**MCM2, DNA replication licensing factor MCM2 in Homo sapiens (entries 1 to 297 of 1190)**

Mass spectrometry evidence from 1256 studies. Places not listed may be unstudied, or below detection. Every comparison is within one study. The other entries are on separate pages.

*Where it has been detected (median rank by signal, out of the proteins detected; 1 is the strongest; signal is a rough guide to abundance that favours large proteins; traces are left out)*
- KBM-7 cells; rank 64 of 7500 (1 study)
- B-ALL cells; rank 41 of 1800 (1 study)
- HL-60 cells; rank 74 of 4600 (6 studies, 56 to 610)
- TEX cells; rank 98 of 6800 (1 study)
- KYSE-270 cells; rank 110 of 8300 (1 study)
- ventricular zone; rank 64 of 2600 (1 study)
- MOLT-4 cells; rank 96 of 5600 (2 studies, 54 to 140)
- Merkel cell carcinoma xenograft tumor (Homo sapiens with Mus musculus); rank 140 of 11000 (1 study)
- ALL-SIL cells; rank 78 of 3300 (1 study)
- Flp-In 293 cells; rank 130 of 7700 (1 study)
- U1 cells (Homo sapiens with Human immunodeficiency virus 1); rank 120 of 6400 (1 study)
- embryoid bodies; rank 130 of 7200 (1 study)
- giant cell tumor of bone cells; rank 130 of 7000 (1 study)
- KG-1 cells; rank 130 of 6000 (1 study)
- KARPAS-45 cells; rank 97 of 3400 (1 study)
- iPSC-derived neural stem cells (Homo sapiens with Dengue virus); rank 67 of 1500 (1 study)
- P12-ICHIKAWA cells; rank 100 of 3300 (1 study)
- PEER cells; rank 100 of 3400 (1 study)
- HPB-ALL cells; rank 100 of 3200 (1 study)
- LOUCY cells; rank 120 of 3600 (1 study)
- WaGa cells (Homo sapiens with Merkel cell polyomavirus); rank 120 of 4200 (1 study)
- hESC-derived organoids; rank 160 of 7200 (1 study)
- Ewing sarcoma xenograft tumors (Homo sapiens with Mus musculus); rank 150 of 5600 (1 study)
- A549 cells (Homo sapiens with Human adenovirus C serotype 5); rank 150 of 5600 (1 study)
- lymphoma cell lines; rank 190 of 9100 (1 study)
- NALM-6 cells; rank 190 of 8100 (1 study)
- SW480 and SW620 cells; rank 130 of 3700 (1 study)
- A673 cells; rank 160 of 5900 (2 studies)
- HEK293A cells; rank 140 of 4400 (1 study)
- COR-L24 cells; rank 190 of 8500 (1 study)
- DKFZ-BT66 cells; rank 160 of 5700 (1 study)
- low-grade serous ovarian cancer cells; rank 120 of 3400 (1 study)
- KMS-34 cells; rank 150 of 4700 (1 study)
- NCI-H660 cells; rank 210 of 9500 (1 study)
- PeTa cells; rank 130 of 3700 (1 study)
- MKL-1 cells (Homo sapiens with Merkel cell polyomavirus); rank 140 of 3900 (1 study)
- CCRF-CEM cells; rank 140 of 3600 (1 study)
- OCI-Ly1 cells; rank 200 of 7900 (1 study)
- Kasumi-1 cells; rank 160 of 4500 (3 studies, 130 to 220)
- cultured cancer cells; rank 220 of 8300 (1 study)
- GSC456 glioblastoma stem cells; rank 210 of 7000 (1 study)
- Patu-T cells; rank 130 of 2800 (1 study)
- JeKo-1 cells; rank 190 of 5500 (1 study)
- D283 Med cells; rank 240 of 9600 (1 study)
- HCCLM3 cells; rank 190 of 5800 (1 study)
- cervical squamous cell carcinoma cells; rank 200 of 6300 (1 study)
- T2 cells; rank 170 of 4700 (1 study)
- 1321N1 cells; rank 260 of 11000 (1 study)
- C-28/I2 cells; rank 160 of 3800 (1 study)
- DKFZ-BT40 cells; rank 190 of 5600 (1 study)
- PNT1A cells; rank 190 of 5300 (1 study)
- Flp-In T-REx 293 cells; rank 240 of 8300 (1 study)
- RS4;11 cells; rank 200 of 5800 (1 study)
- OCI-AML2 cells; rank 190 of 5200 (2 studies, 150 to 240)
- naive pluripotent stem cells; rank 180 of 4300 (1 study)
- GP2d cells; rank 210 of 6200 (1 study)
- CD34+ bone marrow cells; rank 170 of 4100 (1 study)
- SIG-M5 cells; rank 210 of 5800 (1 study)
- iPS cells; rank 160 of 3400 (5 studies, 130 to 420)
- SET-2 cells; rank 210 of 5900 (1 study)
- HSB-2 cells; rank 160 of 3300 (1 study)
- OV81.2 cells; rank 250 of 7200 (1 study)
- frontal lobe; rank 160 of 3000 (1 study)
- LS180 cells; rank 300 of 11000 (1 study)
- KG-1a cells; rank 220 of 6000 (1 study)
- CD4+ T cells; rank 260 of 7700 (3 studies, 220 to 260)
- RD cells (Homo sapiens with Enterovirus A71); rank 150 of 2600 (1 study)
- CD34+ hematopoietic stem/progenitor cells; rank 250 of 7000 (1 study)
- PLB-985 cells; rank 230 of 5900 (1 study)
- HAP1 cells; rank 260 of 7000 (12 studies, middle half 160 to 430)
- 1BR3-hTERT cells; rank 260 of 7400 (1 study)
- ML-2 cells; rank 240 of 5800 (1 study)
- MDA-MB-231-LM2 cells; rank 230 of 5600 (1 study)
- HEL92.1.7 cells; rank 240 of 5800 (1 study)
- EOL-1 cells; rank 240 of 5900 (1 study)
- acute myeloid leukemia cells; rank 210 of 4300 (1 study)
- MDA-MB-435 cells; rank 140 of 2000 (1 study)
- U937 cells; rank 230 of 5400 (6 studies, 180 to 380)
- PL-21 cells; rank 240 of 5700 (1 study)
- SNU-C5 cells (Homo sapiens with Escherichia coli); rank 310 of 9100 (1 study)
- LM3 cells; rank 240 of 5300 (1 study)
- Huh7 cells (Homo sapiens with SARS coronavirus); rank 260 of 6500 (1 study)
- induced pluripotent stem cells; rank 270 of 7000 (20 studies, middle half 210 to 330)
- lymphoblastoid cells; rank 200 of 3600 (2 studies, 170 to 220)
- MOLT-16 cells; rank 190 of 3400 (1 study)
- SK-N-BE(2) cells (Homo sapiens with Human alphaherpesvirus 3); rank 240 of 5600 (1 study)
- A549 cells (Homo sapiens with Simian adenovirus Y25 with Severe acute respiratory syndrome coronavirus 2); rank 260 of 6400 (1 study)
- SU.86.86 cells; rank 290 of 7900 (1 study)
- NT2-D1 cells; rank 230 of 4800 (1 study)
- NCI-H1568 cells; rank 280 of 7200 (1 study)
- Ewing sarcoma cells; rank 290 of 7300 (1 study)
- SNU-C5 cells; rank 300 of 8000 (1 study)
- Mono-Mac-6 cells; rank 260 of 6000 (1 study)
- OMM2.3 cells; rank 200 of 3300 (1 study)
- fibroblasts (Homo sapiens with Murine respirovirus); rank 300 of 7300 (1 study)
- pancreatic stellate cells; rank 220 of 4200 (1 study)
- MAST109 cells; rank 320 of 8700 (1 study)
- vertebra bone marrow; rank 260 of 5400 (1 study)
- LM2 cells; rank 300 of 7400 (1 study)
- embryonic stem cells; rank 300 of 7100 (6 studies, 140 to 670)
- ME-1 cells; rank 270 of 5800 (1 study)
- MM6 cells; rank 280 of 5900 (1 study)
- SKM-1 cells; rank 280 of 6000 (1 study)
- osteosarcoma cells; rank 310 of 7100 (1 study)
- pluripotent stem cells; rank 280 of 5600 (1 study)
- THP-1 cells (Homo sapiens with Semliki Forest virus); rank 260 of 4900 (1 study)
- Panc 10.05 cells; rank 280 of 5500 (1 study)
- HK-2 cells (Homo sapiens with Severe acute respiratory syndrome coronavirus 2); rank 250 of 4300 (1 study)
- neural stem cells; rank 350 of 8400 (2 studies, 200 to 500)
- SUP-T1 cells; rank 200 of 2700 (2 studies, 87 to 310)
- bladder cancer cell lines; rank 270 of 4900 (1 study)
- Burkitt lymphoma tumor; rank 270 of 4900 (1 study)
- 293T cells (Homo sapiens with Severe acute respiratory syndrome coronavirus 2); rank 340 of 7600 (1 study)
- OV231 cells; rank 330 of 7200 (1 study)
- H9 embryonic stem cells; rank 270 of 4600 (1 study)
- colon cancer cells; rank 310 of 6100 (1 study)
- SCC13 cells; rank 260 of 4400 (1 study)
- Mast97 cells; rank 370 of 8700 (1 study)
- Caco-2 cells (Homo sapiens with Severe acute respiratory syndrome coronavirus 2); rank 290 of 5100 (4 studies, 240 to 340)
- AC16 cells (Homo sapiens with Severe acute respiratory syndrome coronavirus 2); rank 270 of 4400 (1 study)
- RERF-LC-KJ cells; rank 230 of 3300 (1 study)
- 451Lu cells; rank 250 of 4000 (1 study)
- Expi293F cells; rank 240 of 3400 (1 study)
- OCI-AML5 cells; rank 310 of 5900 (1 study)
- prostate tumor orthograft (Homo sapiens with Mus musculus); rank 220 of 3000 (1 study)
- urothelial tumoroids; rank 250 of 3800 (1 study)
- HSMM-C3 cells; rank 260 of 4100 (1 study)
- Hep3B2.1-7 cells; rank 330 of 6600 (1 study)
- AML cells; rank 320 of 5800 (4 studies, 120 to 1100)
- TIG-3 cells; rank 340 of 6700 (1 study)
- SW48 cells; rank 250 of 3400 (1 study)
- K562 cells; rank 330 of 5900 (24 studies, middle half 210 to 490)
- Huh7 cells (Homo sapiens with MERS coronavirus); rank 360 of 6900 (1 study)
- SW480 cells; rank 350 of 6500 (9 studies, middle half 330 to 560)
- stem cell-derived cerebral organoids; rank 330 of 5600 (1 study)
- 293T cells; rank 320 of 5400 (2 studies, 290 to 350)
- SEM cells; rank 400 of 8100 (1 study)
- A2780 cells; rank 340 of 6100 (4 studies, 310 to 480)
- glioma stem cells; rank 370 of 7000 (3 studies, 330 to 620)
- H1299 cells; rank 380 of 7300 (3 studies, 300 to 620)
- SD-1 cells; rank 340 of 5700 (1 study)
- SCaBER cells; rank 330 of 5400 (1 study)
- Jurkat cells; rank 340 of 5600 (19 studies, middle half 200 to 390)
- MOLM-13 cells; rank 320 of 4800 (4 studies, 220 to 550)
- telencephalic organoids; rank 350 of 5900 (1 study)
- UT-7 cells; rank 350 of 5900 (1 study)
- OCI-AML3 cells; rank 300 of 4300 (3 studies, 280 to 480)
- activated CD4+ T cells; rank 270 of 3400 (1 study)
- SK-MEL-28 cells; rank 390 of 7000 (2 studies, 280 to 490)
- MCF7 and T47D cells; rank 400 of 7400 (1 study)
- LS174T cells; rank 320 of 4700 (2 studies)
- RPMI-8226 cells; rank 330 of 4900 (3 studies, 110 to 570)
- urothelial tumor cells; rank 290 of 3700 (1 study)
- A549 cells (Homo sapiens with Influenza A virus); rank 400 of 7100 (4 studies, 330 to 1200)
- SH-SY5Y cells; rank 400 of 7100 (16 studies, middle half 250 to 520)
- Ramos cells; rank 320 of 4500 (5 studies, 220 to 460)
- pelvis bone marrow; rank 360 of 5500 (1 study)
- ovarian clear cell carcinoma cells; rank 380 of 6100 (1 study)
- OPM-2 cells; rank 440 of 8100 (1 study)
- trophectoderm-like cells; rank 450 of 8600 (1 study)
- HMC3 cells; rank 440 of 8100 (2 studies, 360 to 520)
- IGROV1 cells; rank 350 of 5200 (1 study)
- CD8+ CAR-T cells; rank 390 of 6400 (1 study)
- iPSC-derived neural stem cells (Homo sapiens with Zika virus); rank 190 of 1500 (1 study)
- NB1 cells; rank 450 of 8300 (2 studies, 430 to 470)
- peripheral blood AML blasts; rank 370 of 5500 (1 study)
- iPSC-derived podocytes; rank 290 of 3400 (1 study)
- hematopoietic stem cells; rank 290 of 3500 (1 study)
- LN-229 cells; rank 220 of 2000 (2 studies, 180 to 260)
- iPSC-derived cardiac cells; rank 410 of 6800 (1 study)
- Caco-2 cells; rank 340 of 4500 (7 studies, 150 to 1800)
- HEK293T cells; rank 350 of 4900 (49 studies, middle half 290 to 450)
- A549-ACE2 cells; rank 380 of 5700 (3 studies, 190 to 730)
- UMRC-2 cells; rank 240 of 2400 (1 study)
- H441 cells; rank 440 of 7600 (3 studies, 350 to 580)
- NB4 cells; rank 350 of 4900 (2 studies, 190 to 510)
- HCT116 cells; rank 360 of 5100 (34 studies, middle half 280 to 520)
- A549-hACE2 cells (Homo sapiens with Severe acute respiratory syndrome coronavirus 2); rank 410 of 6700 (1 study)
- cultured breast cell line; rank 420 of 6900 (1 study)
- THP-1 cells; rank 340 of 4400 (19 studies, middle half 260 to 520)
- KM12L4a cells; rank 380 of 5600 (1 study)
- MDA-MB-468 cells; rank 380 of 5600 (5 studies, 140 to 630)
- renal proximal tubular epithelial cells (Homo sapiens with BK polyomavirus); rank 450 of 7500 (1 study)
- SW620 cells; rank 370 of 5000 (6 studies, 270 to 800)
- neural stem cell spheroids; rank 270 of 2600 (1 study)
- Huh7 cells (Homo sapiens with Severe acute respiratory syndrome coronavirus 2); rank 400 of 5900 (2 studies, 370 to 420)
- MM.1S cells; rank 390 of 5600 (8 studies, middle half 200 to 620)
- A1847 cells; rank 350 of 4400 (1 study)
- KCNR cells; rank 490 of 8700 (1 study)
- RKO cells; rank 380 of 5200 (9 studies, middle half 340 to 410)
- medulloblastoma; rank 460 of 7700 (2 studies, 340 to 580)
- neural progenitor cells; rank 400 of 5700 (5 studies, 350 to 870)
- LP-1 cells; rank 480 of 8100 (1 study)
- A549-ACE2 cells (Homo sapiens with Severe acute respiratory syndrome coronavirus 2); rank 400 of 5700 (3 studies, 220 to 840)
- WM-266-4 cells; rank 270 of 2500 (1 study)
- VM-Cub-1 cells; rank 260 of 2400 (1 study)
- U2OS cells; rank 380 of 4800 (20 studies, middle half 280 to 500)
- C1R cells; rank 260 of 2200 (1 study)
- SiHa cells; rank 210 of 1400 (1 study)
- LX-2 cells; rank 470 of 7300 (2 studies, 440 to 510)
- TT cells; rank 500 of 8100 (1 study)
- bone marrow leukemic blasts; rank 260 of 2200 (1 study)
- peripheral blood leukemia cells; rank 420 of 5600 (3 studies, 360 to 470)
- UM-UC-3 cells; rank 360 of 4100 (2 studies, 250 to 480)
- EA.hy926 cells; rank 500 of 7900 (2 studies, 370 to 640)
- SeAx cells; rank 340 of 3500 (1 study)
- T-ALL cells; rank 390 of 4800 (2 studies, 150 to 640)
- OCI cells; rank 300 of 2900 (1 study)
- H4 neuroglioma cells; rank 340 of 3500 (1 study)
- MD55A3 cells; rank 500 of 7700 (1 study)
- MIA PaCa-2 cells; rank 410 of 5100 (13 studies, middle half 270 to 540)
- renal proximal tubular epithelial cells; rank 500 of 7500 (1 study)
- ERα-CALUX cells; rank 390 of 4700 (1 study)
- NT2 cells; rank 450 of 6100 (2 studies, 400 to 500)
- LNCaP-abl cells; rank 250 of 1900 (1 study)
- HSC-6 cells; rank 330 of 3200 (1 study)
- HFFF-TERT fibroblasts (Homo sapiens with human cytomegalovirus); rank 440 of 5800 (1 study)
- OECM-1 cells; rank 470 of 6700 (1 study)
- MEL202 R625G-DEG cells; rank 520 of 7900 (1 study)
- A549-hACE2 cells; rank 480 of 6700 (1 study)
- NCM460 cells; rank 220 of 1300 (1 study)
- HFFF-TERT fibroblasts (Homo sapiens with Vaccinia virus); rank 490 of 6900 (2 studies, 420 to 570)
- GAMG cells; rank 500 of 7000 (2 studies, 360 to 630)
- imBMEP-A cells; rank 350 of 3500 (1 study)
- neuroblastoma cells; rank 310 of 2700 (2 studies, 190 to 430)
- T-REx-293 cells; rank 500 of 7100 (2 studies, 310 to 700)
- THP-1 macrophages (Homo sapiens with Vaccinia virus); rank 510 of 7200 (1 study)
- QBI-293 cells; rank 500 of 7000 (1 study)
- SW1710 cells; rank 300 of 2500 (1 study)
- HEK293 cells; rank 440 of 5300 (54 studies, middle half 290 to 610)
- ECRF24 cells; rank 350 of 3300 (1 study)
- fibroblasts (Homo sapiens with human cytomegalovirus); rank 500 of 6600 (1 study)
- RC-K8 cells; rank 540 of 7800 (1 study)
- mammary xenograft tumor (Homo sapiens with Mus musculus); rank 560 of 8100 (1 study)
- CD4+ CAR-T cells; rank 440 of 5100 (1 study)
- pelvis; rank 460 of 5400 (1 study)
- iPSC-derived neuronal cells; rank 540 of 7600 (1 study)
- iPSC-derived cardiomyocyte differentiation culture; rank 410 of 4400 (1 study)
- DU145 cells; rank 490 of 6200 (2 studies, 420 to 570)
- low-density neutrophils; rank 360 of 3200 (1 study)
- ChiPS4 cells; rank 390 of 3900 (1 study)
- AML blasts; rank 480 of 5800 (2 studies, 450 to 510)
- AC16 cells; rank 510 of 6500 (2 studies, 430 to 600)
- LNCaP AI cells; rank 520 of 6700 (1 study)
- MV4-11 cells; rank 510 of 6300 (6 studies, 300 to 950)
- SK-N-BE(2) cells; rank 520 of 6600 (2 studies, 260 to 780)
- A431/CCKBR cells; rank 380 of 3500 (1 study)
- 92-1 cells; rank 350 of 2900 (1 study)
- MO3.13 cells; rank 280 of 1800 (4 studies, 210 to 740)
- HFFF-TERT fibroblasts; rank 540 of 6900 (2 studies, 460 to 630)
- MCF-7 cells; rank 440 of 4400 (34 studies, middle half 280 to 680)
- medulloblastoma tumor; rank 600 of 8300 (1 study)
- A549 cells (Homo sapiens with Influenza B virus); rank 480 of 5300 (1 study)
- HEL cells; rank 490 of 5500 (1 study)
- U251 cells; rank 490 of 5400 (3 studies, 440 to 660)
- iPSC-derived midbrain progenitor cells; rank 540 of 6700 (1 study)
- iPSC-derived neural stem cells; rank 260 of 1500 (1 study)
- BPH1 cells; rank 260 of 1600 (1 study)
- LS1034 cells; rank 590 of 7900 (1 study)
- BJ-5ta cells; rank 540 of 6400 (1 study)
- peripheral blood leukocytes; rank 430 of 4100 (1 study)
- RD cells; rank 600 of 7700 (2 studies)
- HUVEC-CS cells; rank 530 of 5900 (1 study)
- vertebra; rank 520 of 5700 (1 study)
- mobilized peripheral blood CD34+ cells; rank 630 of 8300 (1 study)
- DLD-1 cells; rank 430 of 3800 (9 studies, middle half 360 to 500)
- OVCAR-8 cells; rank 540 of 6000 (3 studies, 170 to 980)
- JJN-3 cells; rank 650 of 8400 (1 study)
- Huh1 cells; rank 540 of 5900 (2 studies, 260 to 820)
- gastric cancer cell lines; rank 610 of 7500 (1 study)
- SW1463 cells; rank 660 of 8600 (1 study)
- tumor pericytes; rank 530 of 5600 (1 study)
- A549 cells; rank 560 of 6200 (30 studies, middle half 400 to 810)
- CaOV3 cells; rank 510 of 5000 (1 study)
- ACHN cells; rank 420 of 3400 (1 study)
- induced regulatory T cells; rank 420 of 3500 (1 study)
- Huh7 cells; rank 580 of 6500 (14 studies, middle half 420 to 750)
- SK-MEL-147 cells; rank 650 of 8000 (1 study)
- HBEC3-KT cells; rank 500 of 4600 (1 study)
- bone marrow stromal stem cells; rank 440 of 3700 (1 study)
- HEK293 Flp-In cells; rank 680 of 8400 (1 study)
- pericytes (Homo sapiens with Human immunodeficiency virus 1 with Severe acute respiratory syndrome coronavirus 2); rank 600 of 6500 (1 study)
- HaCaT cells (Homo sapiens with Human alphaherpesvirus 1); rank 570 of 5800 (1 study)
- HT-29 cells; rank 630 of 7100 (6 studies, 210 to 1800)
- NCI-H1975 cells; rank 560 of 5500 (2 studies, 370 to 750)
- skull bone marrow; rank 500 of 4300 (1 study)
- SK-N-SH cells (Homo sapiens with Severe acute respiratory syndrome coronavirus 2); rank 520 of 4600 (1 study)
- RH36 cells; rank 500 of 4300 (1 study)
- HBLAK cells; rank 380 of 2400 (1 study)
- SUM159PT cells; rank 570 of 5600 (6 studies, 170 to 920)
- 22Rv1 cells; rank 550 of 5100 (9 studies, middle half 430 to 620)
- A-498 cells; rank 570 of 5300 (2 studies, 420 to 720)
- LUHMES cells; rank 530 of 4700 (2 studies, 450 to 620)
- triple-negative breast cancer cells; rank 370 of 2300 (1 study)
- fibroblasts (Homo sapiens with Human betaherpesvirus 5); rank 650 of 6900 (1 study)
- prostate cancer cells; rank 660 of 7100 (3 studies, 280 to 980)
- KM12 cells; rank 580 of 5500 (2 studies, 540 to 620)